== Ssbp4 Single stranded DNA binding protein 4 in Mus musculus ==

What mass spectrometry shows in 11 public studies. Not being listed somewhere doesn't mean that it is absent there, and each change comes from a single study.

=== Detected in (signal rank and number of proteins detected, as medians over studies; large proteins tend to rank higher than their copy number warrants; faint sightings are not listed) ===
* hepatoma cells  rank 3800 of 8600 (1 study)
* cortex  rank 3500 of 6700 (1 study)
* hippocampus  rank 3800 of 6800 (1 study)
* peritoneal macrophages  rank 4500 of 6800 (1 study)
* kidney glomerulus  rank 5200 of 8800 (1 study)

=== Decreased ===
* CD3/CD28 activation for 24 h vs non-stimulated, empty vector [primary CD4+ T cells from mice transduced with an empty vector]: 1.9x (n=4)
* CD3/CD28 activation for 48 h vs non-stimulated, empty vector [primary CD4+ T cells from mice transduced with an empty vector]: 2.3x (n=4)
* CD3/CD28 stimulation for 48 h vs not stimulated, Foxk1 knockout [CD8+ T cells from wild-type mice]: 1.7x (n=4)
* Usp30 knockout vs wild type, IL-2 maintained [in vitro activated cytotoxic T lymphocytes from mouse, maintained in IL-2]: 1.9x (n=4)
* Usp30 knockout vs wild type, both restimulated with anti-CD3 for 4.5 h [in vitro activated cytotoxic T lymphocytes from mouse, maintained in IL-2]: 2.1x (n=4)
* Elp3 knockout vs control, both DMSO [mouse EPP2 pancreatic cancer cells with doxycycline-induced Cas9]: 1.5x (n=5)
* Ctu1 knockout vs control, both with 50 nM rapamycin [mouse EPP2 pancreatic cancer cells with doxycycline-induced Cas9]: 1.7x (n=5)
* Elp3 knockout vs control, both with 50 nM rapamycin [mouse EPP2 pancreatic cancer cells with doxycycline-induced Cas9]: 2.2x (n=5)

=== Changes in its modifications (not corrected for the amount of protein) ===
* S320 phosphorylation (Q3U4B1): TNF vs untreated, both insulin-stimulated [mouse 3T3-L1 adipocytes differentiated in culture]: 1.6x higher (n=4)
* S320 phosphorylation (Q3U4B1): JAK2 V617F vs wild-type JAK2, both untreated [mouse Ba/F3 pro-B cells expressing JAK2]: 2.8x lower (n=4)
* S320 phosphorylation (Q3U4B1): EPO vs untreated, wild-type JAK2 [mouse Ba/F3 pro-B cells expressing JAK2]: 1.5x lower (n=4)
* S320 phosphorylation (Q3U4B1): 72 h of epiblast-like cell induction vs untreated [mouse embryonic stem cells (E14TG2a) differentiated towards epiblast-like cells]: 2.8x lower (n=4)
* T333 phosphorylation (Q3U4B1): 72 h of epiblast-like cell induction vs untreated [mouse embryonic stem cells (E14TG2a) differentiated towards epiblast-like cells]: 3x lower (n=4)